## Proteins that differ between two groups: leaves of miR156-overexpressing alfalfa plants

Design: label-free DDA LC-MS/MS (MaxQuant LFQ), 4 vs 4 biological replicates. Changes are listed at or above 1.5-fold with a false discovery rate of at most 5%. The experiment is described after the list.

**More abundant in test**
25493878 ATP-dependent chaperone ClpB; 66-fold, q=0.01
25487039 Glutathione S-transferase; 44-fold, q=0.005
11429945 23 kDa subunit of oxygen evolving system of photosystem II; 20-fold, q=0.002
11436291 Calnexin homolog; 13-fold, q=0.006
25487511 MORN domain protein; 12-fold, q=0.04
11444057 Calcyclin-binding protein; 11-fold, q=0.003
11428803 Chaperone ClpB, putative; 11-fold, q=0.01
11411058 Lethal leaf-spot protein, putative; 10-fold, q=0.0009
11429184 Casein lytic proteinase B3; 9.4-fold, q=7e-05
11423961 peptidylprolyl isomerase; 9.2-fold, q=0.003
MTR_0002s0650 H(+)-transporting two-sector ATPase; 6.6-fold, q=0.003
MTR_7g092810 TBCC domain-containing protein 1; 6.5-fold, q=0.05
11419069 2-oxoadipate dioxygenase/decarboxylase; 5.4-fold, q=0.01
11436555 Bacterial long-chain fatty acid CoA synthetase; 5.1-fold, q=0.002
25501356 protein-disulfide reductase; 4.8-fold, q=0.004
MTR_4g074480 Anamorsin homolog; 4.8-fold, q=0.004
11414402 DnaJ-class molecular chaperone; 4.7-fold, q=0.004
11422510 Canopy-like protein; 4.2-fold, q=0.04
11441252 Acyl-CoA thioesterase; 4-fold, q=0.005
11427291 Activator of 90 kDa heat shock ATPase-like protein; 3.8-fold, q=0.009
11419641 Heat shock protein 81-2; 3.8-fold, q=0.007
11410244 Importin subunit alpha; 3.6-fold, q=0.008
MTR_1g013680 GTP-binding elongation factor Tu family protein; 3.5-fold, q=0.01
SEO-F3 Putative sieve element occlusion; 3.5-fold, q=0.03
aTUB Tubulin alpha chain; 3.4-fold, q=0.006
25492495 Heat shock cognate 70 kDa protein; 3.4-fold, q=0.002
25499585 Flavin-containing monooxygenase; 3.3-fold, q=0.01
25485793 Fungal proteinase A, aspartic proteinase superfamily protein; 3.2-fold, q=0.01
11441389 Putative Zinc finger, ZPR1-type; 3.2-fold, q=0.03
25502230 Heat shock 70 kDa protein; 3.1-fold, q=0.007
25492711 4-hydroxy-3-methylbut-2-enyl diphosphate reductase; 3.1-fold, q=0.02
11434343 Heat shock 70 kDa protein, mitochondrial; 3-fold, q=0.03
25493853 Eukaryotic translation initiation factor 5A; 3-fold, q=0.05
11419264 Armadillo/beta-catenin-like repeat protein; 3-fold, q=0.01
11417779 GroEL-like chaperone, ATPase; 3-fold, q=0.003
25502506 Plastocyanin-like domain protein; 2.9-fold, q=0.008
11417023 Dynamin-like protein 1E; 2.9-fold, q=0.05
11434133 RNA helicase; 2.9-fold, q=0.01
25482530 1-aminocyclopropane-1-carboxylate oxidase-like protein; 2.9-fold, q=0.03
MTR_4g080140 Aspartate aminotransferase; 2.8-fold, q=0.03
25479542 Heat shock protein 81-2; 2.8-fold, q=0.01
25484065 glutathione transferase; 2.7-fold, q=0.004
11430287 SKP1-like protein; 2.5-fold, q=0.05
11411381 Alpha-soluble NSF attachment protein; 2.4-fold, q=0.03
11445571 Endoplasmin homolog; 2.4-fold, q=0.01
11406684 Dicarboxylate carrier protein; 2.4-fold, q=0.009
11414871 Tubulin beta chain; 2.4-fold, q=0.04
MTR_4g076030 Uro-adherence factor A, putative; 2.3-fold, q=0.05
25494369 Cullin-associated NEDD8-dissociated protein 1; 2.2-fold, q=0.04
25482039 Putative chaperonin Cpn60/TCP-1 family, groEL-like apical domain, groEL-like equatorial; 2.1-fold, q=0.02
11423533 Heat shock protein 81-2; 2-fold, q=0.03
25495273 Putative Band 7 domain-containing protein; 2-fold, q=0.03
11408668 NAD(P)H dehydrogenase (quinone); 1.9-fold, q=0.04
11429113 V-type proton ATPase subunit C; 1.7-fold, q=0.04

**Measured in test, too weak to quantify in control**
25479450 Small heat shock protein; 4/4 replicates
11435072 17.6 kDa class I heat shock protein; 4/4 replicates
11413895 Putative universal stress protein A; 4/4 replicates
11425749 17.1 kDa class II heat shock protein; 4/4 replicates
11436445 Peroxisomal small heat shock protein; 4/4 replicates
11429341 Sterol regulatory element-binding protein site 2 protease; 4/4 replicates
11421211 Putative Dim1 family, thioredoxin-like protein; 4/4 replicates

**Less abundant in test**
11438625 ATP phosphoribosyltransferase; 11-fold, q=0.02
11418216 Photosystem II reaction center PsbP family protein; 9.9-fold, q=0.03
11406522 glucose-6-phosphate 1-epimerase; 9.5-fold, q=0.007
25495488 sulfate adenylyltransferase; 9.1-fold, q=0.007
11436819 Ferrochelatase; 8.4-fold, q=0.006
11442695 Large ribosomal subunit protein uL10c; 8.3-fold, q=0.01
11420682 Malic enzyme; 8.2-fold, q=0.02
25495878 Xyloglucan endotransglucosylase/hydrolase; 8.1-fold, q=0.005
25479425 Carboxypeptidase; 7.4-fold, q=0.006
11436727 peptidylprolyl isomerase; 6.8-fold, q=0.04
11423366 PsbP domain protein; 6.6-fold, q=0.01
11405549 Elongation factor G, chloroplastic; 6.5-fold, q=0.004
psbH Photosystem II reaction center protein H; 6.3-fold, q=0.02
11419047 Uroporphyrinogen decarboxylase; 6.3-fold, q=0.01
25484476 2-methyl-6-phytylbenzoquinone methyltransferase; 6.2-fold, q=0.006
25487627 Photosystem II Pbs27 protein; 6.1-fold, q=0.004
25492621 Lipoxygenase; 6-fold, q=0.002
25492064 Photosystem II biogenesis protein; 5.9-fold, q=0.006
11436479 Putative HAD-like domain-containing protein; 5.8-fold, q=0.004
11416005 Ribulose bisphosphate carboxylase small subunit, chloroplastic; 5.2-fold, q=0.006
25485115 sulfate adenylyltransferase; 5.1-fold, q=0.009
25490374 Carboxypeptidase; 5-fold, q=0.006
11406792 30S ribosomal protein S13; 4.8-fold, q=0.04
11405458 Serine hydroxymethyltransferase; 4.8-fold, q=0.004
11420139 magnesium-protoporphyrin IX monomethyl ester (oxidative) cyclase; 4.8-fold, q=0.04
11435114 Uncharacterized protein; 4.7-fold, q=0.04
11440541 chitinase; 4.7-fold, q=0.004
11418459 NAD-dependent epimerase/dehydratase family protein; 4.7-fold, q=0.009
11442689 Putative nucleoid-associated protein YbaB/EbfC family; 4.6-fold, q=0.03
25491143 ATP-dependent Clp protease ATP-binding subunit; 4.5-fold, q=0.004
25500270 1-deoxy-D-xylulose-5-phosphate reductoisomerase; 4.3-fold, q=0.002
rpl2 Large ribosomal subunit protein uL2cz/uL2cy; 4.3-fold, q=0.004
11420057 Putative nucleotide-binding alpha-beta plait domain-containing protein; 4.2-fold, q=0.03
11433706 Fructose-bisphosphate aldolase; 4.1-fold, q=0.005
25501340 Putative 2-alkenal reductase (NAD(P)(+)); 4-fold, q=0.01
MTR_8g098525 Puromycin-sensitive aminopeptidase; 4-fold, q=0.004
11406674 Chlorophyll a-b binding protein, chloroplastic; 3.9-fold, q=0.02
11446209 Cell wall hydroxyproline-rich glycoprotein; 3.9-fold, q=0.004
25485421 D-3-phosphoglycerate dehydrogenase; 3.9-fold, q=0.01
11415038 glutamate synthase (ferredoxin); 3.9-fold, q=0.006
11431420 LRR receptor-like kinase family protein; 3.8-fold, q=0.05
25499634 Putative NAD(P)-binding domain-containing protein; 3.7-fold, q=0.005
11418675 50S ribosomal protein L35; 3.7-fold, q=0.02
25494464 Presequence protease; 3.6-fold, q=0.004
11433945 Fasciclin-like arabinogalactan protein; 3.4-fold, q=0.009
25488733 Glycoside hydrolase family 1 protein; 3.4-fold, q=0.03
25482213 CDSP32 protein (Drought-induced stress protein of 32 kDa); 3.3-fold, q=0.007
11443131 Glucose-1-phosphate adenylyltransferase; 3.3-fold, q=0.004
25498876 Fasciclin-like arabinogalactan protein; 3.2-fold, q=0.01
11442672 Galactose mutarotase-like; 3.2-fold, q=0.01
25498664 fructose-bisphosphatase; 3.1-fold, q=0.006
11416800 Plastid transcriptionally active protein; 3.1-fold, q=0.02
11446851 Pyridoxal 5'-phosphate synthase subunit PDX1; 3-fold, q=0.02
25486640 S-adenosylmethionine synthase; 3-fold, q=0.006
11418347 Ketol-acid reductoisomerase; 2.9-fold, q=0.02
APY1;5 Apyrase-like protein; 2.9-fold, q=0.05
11429745 Putative NAD(P)-binding domain-containing protein; 2.7-fold, q=0.009
11439200 Photosystem II stability/assembly factor; 2.7-fold, q=0.009
11424137 Peroxidase; 2.7-fold, q=0.02
MTR_4g071880 Fructose-bisphosphate aldolase; 2.7-fold, q=0.01
11412336 Phosphoribulokinase; 2.6-fold, q=0.004
11419187 Polyadenylate-binding protein; 2.6-fold, q=0.05
MTR_7g021780 ATP synthase subunit beta, plastid; 2.6-fold, q=0.006
11431141 Photosystem I reaction center subunit N, chloroplastic; 2.6-fold, q=0.01
GS2 Glutamine synthetase; 2.6-fold, q=0.04
11412443 Obg-like ATPase 1; 2.6-fold, q=0.04
11419287 Large ribosomal subunit protein uL3c; 2.6-fold, q=0.03
MTR_4g108800 ribulose-phosphate 3-epimerase; 2.5-fold, q=0.02
11414269 Monothiol glutaredoxin-S16 protein; 2.5-fold, q=0.05
25482170 50S ribosomal protein L31; 2.5-fold, q=0.02
11446052 Plant/F18G18-200 protein; 2.4-fold, q=0.03
25489329 Ribulose bisphosphate carboxylase/oxygenase activase, chloroplastic; 2.4-fold, q=0.01
MTR_7g110310 S-adenosylmethionine synthase; 2.4-fold, q=0.02
11412641 Elongation factor Tu; 2.3-fold, q=0.01
11424678 transketolase; 2.1-fold, q=0.05
25496103 Fructose-1,6-bisphosphatase, cytosolic; 1.9-fold, q=0.05
11418744 Ferredoxin--NADP reductase, chloroplastic; 1.9-fold, q=0.04
11428618 Lipoxygenase; 1.9-fold, q=0.04
MTR_2g070420 (S)-2-hydroxy-acid oxidase; 1.7-fold, q=0.05

The comparison: heat stress (40 °C, 24 h) vs non-stressed control (22 °C), in miR156-overexpressing plants. Alfalfa plants overexpressing microRNA156, a small RNA that represses SQUAMOSA promoter binding protein-like transcription factors, were either kept in a greenhouse at 22 °C or exposed to 40 °C for 24 hours in a growth cabinet. Leaf proteins were then compared, with identification against Medicago truncatula sequences.

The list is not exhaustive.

Heat raised chaperones including ClpB, HSP90 (HSP81-2), heat shock cognate 70, DnaJ and several small heat shock proteins detected only after stress. Many chloroplast proteins fell, among them photosystem II components (PsbH, Psb27, PsbP-like proteins) and tetrapyrrole biosynthesis enzymes such as uroporphyrinogen decarboxylase, magnesium-protoporphyrin IX monomethyl ester cyclase and ferrochelatase. Fewer proteins were quantified in the heat-stressed samples, and stressed plants were in a growth cabinet while controls stayed in the greenhouse.